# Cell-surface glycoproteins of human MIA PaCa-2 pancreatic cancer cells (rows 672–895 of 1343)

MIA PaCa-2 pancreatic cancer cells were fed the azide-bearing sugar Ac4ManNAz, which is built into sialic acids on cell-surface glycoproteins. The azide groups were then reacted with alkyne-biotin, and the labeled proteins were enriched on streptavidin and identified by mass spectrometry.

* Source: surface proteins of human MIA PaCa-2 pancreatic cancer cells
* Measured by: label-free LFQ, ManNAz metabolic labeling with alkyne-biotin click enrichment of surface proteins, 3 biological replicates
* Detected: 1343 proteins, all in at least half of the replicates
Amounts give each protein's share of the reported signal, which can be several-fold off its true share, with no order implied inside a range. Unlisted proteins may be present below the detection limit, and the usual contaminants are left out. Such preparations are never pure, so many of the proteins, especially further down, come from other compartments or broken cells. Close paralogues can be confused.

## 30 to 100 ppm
gene_name	accession	annotated_in
AARS1	P49588	cytoplasm and nucleus
ABCE1	P61221	cytoplasm and mitochondrion
ACAD10	Q6JQN1	
ACADVL	P49748	mitochondrion
ADGRG1	Q9Y653	cell membrane and secreted
AGPAT1	Q99943	endoplasmic reticulum
AGPAT2	O15120	endoplasmic reticulum
ALDH1A1	P00352	cytoplasm and cytosol
ALDH1B1	P30837	mitochondrion
ALG10B/ALG10	Q5I7T1	endoplasmic reticulum
ALG3	Q92685	endoplasmic reticulum
ALG8	Q9BVK2	endoplasmic reticulum
APOOL	Q6UXV4	mitochondrion
ARF1/ARF3	P84077	Golgi and synapse
ARL1	P40616	Golgi and membrane
CAPZB	P47756	cytoplasm and cytoskeleton
CCT2	P78371	cytoplasm
CNBP	P62633	nucleus and cytoplasm
COL5A2	P05997	secreted and extracellular space
COPG1	Q9Y678	cytoplasm and Golgi
COQ5	Q5HYK3	mitochondrion
CPD	O75976	cell membrane
CXCL16	Q9H2A7	cell membrane and secreted
DDX20	Q9UHI6	cytoplasm and nucleus
DDX3X	O00571	cell membrane and nucleus
DIS3	Q9Y2L1	cytoplasm and nucleus
DNM2	P50570	cytoplasm and cytoskeleton
DSTN	P60981	
DUSP12	Q9UNI6	nucleus and cytoplasm
EI24	O14681	nucleus and cytoplasm
EMD	P50402	nucleus
EZR	P15311	apical cell membrane and cell projection
FANCI	Q9NVI1	nucleus and cytoplasm
FAR1	Q8WVX9	peroxisome
FASN	P49327	cytoplasm and melanosome
FDFT1	P37268	endoplasmic reticulum
FKBP8	Q14318	mitochondrion
FLNB	O75369	cytoplasm and cell cortex
FZD7	O75084	cell membrane and endosome membrane
GLRX3	O76003	cytoplasm and cytosol
GLUD1/GLUD2	P00367	mitochondrion and endoplasmic reticulum
HSDL2	Q6YN16	peroxisome and mitochondrion
HSP90AB2P	Q58FF8	cytoplasm
IL4R	P24394	cell membrane and secreted
IPO4	Q8TEX9	cytoplasm and nucleus
IQGAP3	Q86VI3	
KDELR1	P24390	Golgi and cytoplasmic vesicle
KHSRP	Q92945	nucleus and cytoplasm
KIF5B	P33176	cytoplasm and cytoskeleton
LAMP2	P13473	lysosome and endosome membrane
LCLAT1	Q6UWP7	endoplasmic reticulum
LMBRD2	Q68DH5	cell membrane
LMF2	Q9BU23	endoplasmic reticulum
LRRC8C	Q8TDW0	cell membrane and endoplasmic reticulum
MARS1	P56192	cytoplasm and cytosol
MAT2A	P31153	
MCCC2	Q9HCC0	mitochondrion
MFN2	O95140	mitochondrion
MFSD10	Q14728	nucleus and cell membrane
MGST3	O14880	mitochondrion
MMS19	Q96T76	nucleus and cytoplasm
MPC2	O95563	mitochondrion
MT-CO2	P00403	mitochondrion
NCEH1	Q6PIU2	cell membrane and microsome
NUP205	Q92621	nucleus and nuclear pore complex
PCYT1A/PCYT1B	P49585	cytoplasm and cytosol
PELO	Q9BRX2	cytoplasm
PGK1	P00558	cytoplasm and cytosol
PHB2	Q99623	mitochondrion and cytoplasm
PHGDH	O43175	
PLXNA3	P51805	cell membrane
PPP2R1A	P30153	cytoplasm and nucleus
PRORP	O15091	mitochondrion
PTPN11	Q06124	cytoplasm and nucleus
PTPRG	P23470	membrane
RAB32	Q13637	mitochondrion and cytoplasmic vesicle
RAB5C/RAB5B/RAB5A	P51148	cell membrane and early endosome membrane
RAN	P62826	nucleus and cytoplasm
RNH1	P13489	cytoplasm and nucleus
RO60	P10155	cytoplasm
RPS12	P25398	cytoplasm and nucleus
RPS2	P15880	cytoplasm and nucleus
RYK	H0Y8A4	
S100A16	Q96FQ6	nucleus and nucleolus
SEMA3A	Q14563	secreted
SEMA3C	Q99985	secreted
SEMA6B	Q9H3T3	cell membrane
SERBP1	Q8NC51	cytoplasm and nucleus
SFXN4	Q6P4A7	mitochondrion
SLC22A5	O76082	cell membrane and apical cell membrane
SLC25A17	O43808	cytoplasm and peroxisome
SLC25A32	Q9H2D1	mitochondrion
SNX4	O95219	early endosome membrane
SPRY4	Q9C004	cytoplasm and cell projection
SPTLC1	O15269	endoplasmic reticulum
STAT3	P40763	cytoplasm and nucleus
SUB1	P53999	nucleus
TAP1	Q03518	endoplasmic reticulum
TMEM94	Q12767	endoplasmic reticulum
TOMM40	O96008	mitochondrion
TRIP12	Q14669	nucleus and nucleoplasm
TRIP6	Q15654	cytoplasm and cytoskeleton
TST	Q16762	mitochondrion
TTK	P33981	
TTYH2	Q9BSA4	cell membrane
UBAC2	Q8NBM4	endoplasmic reticulum
UNC45A	Q9H3U1	cytoplasm and perinuclear region
VKORC1L1	Q8N0U8	endoplasmic reticulum

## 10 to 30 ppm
gene_name	accession	annotated_in
ABCD3	P28288	peroxisome
ABCF2	Q9UG63	
ABCF3	Q9NUQ8	
ACADSB	P45954	mitochondrion
ACOT7	O00154	cytoplasm and cytosol
AGFG1	P52594	nucleus and cytoplasmic vesicle
AGPS	O00116	peroxisome
ARF6	P62330	cytoplasm and cytosol
ARFGEF2	Q9Y6D5	cytoplasm and membrane
ATAD1	Q8NBU5	mitochondrion and peroxisome
ATG9A	Q7Z3C6	preautophagosomal structure membrane and cytoplasmic vesicle
ATP5ME	P56385	mitochondrion
ATP5PB	P24539	mitochondrion
ATP6V1H	Q9UI12	cytoplasmic vesicle and clathrin-coated vesicle membrane
AUP1	Q9Y679	endoplasmic reticulum and lipid droplet
BDH1	Q02338	mitochondrion
CASK	O14936	nucleus and cytoplasm
CD70	P32970	cell membrane
CDK5	Q00535	cytoplasm and nucleus
CEPT1	Q9Y6K0	endoplasmic reticulum and nucleus
CHORDC1	Q9UHD1	
CIP2A	Q8TCG1	cytoplasm and chromosome
CLCN7	P51798	lysosome
CLPTM1L	Q96KA5	endoplasmic reticulum
DDX12P	Q92771	nucleus
DDX5	P17844	nucleus and nucleolus
ECHDC1	Q9NTX5	cytoplasm and cytosol
EPHA7	Q15375	cell membrane
FAM162A	Q96A26	mitochondrion
FASTKD1	Q53R41	mitochondrion
FEN1	P39748	nucleus and nucleolus
GALK1	P51570	
GBF1	Q92538	Golgi and endoplasmic reticulum
GIGYF1	O75420	
GMPS	P49915	cytoplasm and cytosol
GNB4/GNB2/GNB1	Q9HAV0	
GOLM1	Q8NBJ4	Golgi
GPC1	P35052	cell membrane and endosome
GPR108	Q9NPR9	Golgi
GSTO1	P78417	cytoplasm and cytosol
GTF2I	P78347	cytoplasm and nucleus
HNRNPH1	P31943	nucleus and nucleoplasm
HPRT1	P00492	cytoplasm
IDH3B	O43837	mitochondrion
IFNAR2	P48551	cell membrane and secreted
IFNGR2	P38484	cell membrane and cytoplasmic vesicle membrane
KIAA0319L	Q8IZA0	cytoplasmic granule membrane and Golgi
KLC1	Q07866	cell projection and growth cone
LANCL1	O43813	cytoplasm and cell membrane
LATS1	O95835	cytoplasm and cytoskeleton
LPGAT1	Q92604	endoplasmic reticulum
LYPLAL1	Q5VWZ2	cytoplasm and cytosol
MAP4	P27816	cytoplasm and cytoskeleton
MAVS	Q7Z434	mitochondrion and peroxisome
MCM3	P25205	nucleus and chromosome
MCU	Q8NE86	mitochondrion
MFSD6	Q6ZSS7	membrane
MGAT2	Q10469	Golgi
MGAT5	Q09328	Golgi and secreted
MIF	P14174	secreted and cytoplasm
NCAPD2	Q15021	nucleus and cytoplasm
NDC1	Q9BTX1	nucleus and nuclear pore complex
NDUFB10	O96000	mitochondrion
NONO	Q15233	nucleus and nucleolus
NPM1	P06748	nucleus and nucleolus
NSDHL	Q15738	endoplasmic reticulum and lipid droplet
NUP188	Q5SRE5	nucleus and nuclear pore complex
OAT	P04181	mitochondrion
OCIAD2	Q56VL3	endosome and mitochondrion
PCID2	Q5JVF3	cytoplasm and nucleus
PGAP6	Q9HCN3	cell membrane and lysosome
PKP3	Q9Y446	nucleus and cell junction
PLOD1	Q02809	rough endoplasmic reticulum membrane
PNPLA2	Q96AD5	lipid droplet and cell membrane
PPIB	P23284	virion and endoplasmic reticulum
PRDX6	P30041	cytoplasm and lysosome
PRPSAP1	Q14558	
PSMA7	O14818	cytoplasm and nucleus
PSMC5	P62195	cytoplasm and nucleus
PTPRK	Q15262	cell junction and adherens junction
PYCR1	P32322	mitochondrion
QSER1	Q2KHR3	chromosome
RAP2B	P61225	recycling endosome membrane
RNGTT	O60942	nucleus
RPL34	P49207	cytoplasm and cytosol
RRAS2	P62070	cell membrane and Golgi
SAAL1	Q96ER3	nucleus
SAE1	Q9UBE0	nucleus
SCD	O00767	endoplasmic reticulum
SDHC	Q99643	mitochondrion
SLC25A40	Q8TBP6	mitochondrion
SLC29A2	Q14542	apical cell membrane and basolateral cell membrane
SLC2A12	Q8TD20	cell membrane and endomembrane system
SLC30A9	Q6PML9	mitochondrion and nucleus
SLC9A7	Q96T83	Golgi and recycling endosome membrane
SORT1	Q99523	Golgi and endosome membrane
SPG7	Q9UQ90	mitochondrion
SQSTM1	Q13501	cytoplasmic vesicle and autophagosome
TBXA2R	P21731	cell membrane
TELO2	Q9Y4R8	cytoplasm and membrane
TIMM29	Q9BSF4	mitochondrion
TMCO1	Q9UM00	endoplasmic reticulum and Golgi
TMEM126A	Q9H061	mitochondrion
TMEM223	A0PJW6	mitochondrion
TMEM9/TMEM9B	Q9P0T7	lysosome and late endosome membrane
TNFAIP2	Q03169	
TRABD	Q9H4I3	
TTC27	Q6P3X3	
TYK2	P29597	
TYRO3	Q06418	cell membrane
UCK2	Q9BZX2	
ULBP1	Q9BZM6	cell membrane and endoplasmic reticulum
UQCR10	Q9UDW1	mitochondrion
VASN	Q6EMK4	membrane and secreted
XRCC3	O43542	nucleus and cytoplasm
ZW10	O43264	cytoplasm and endoplasmic reticulum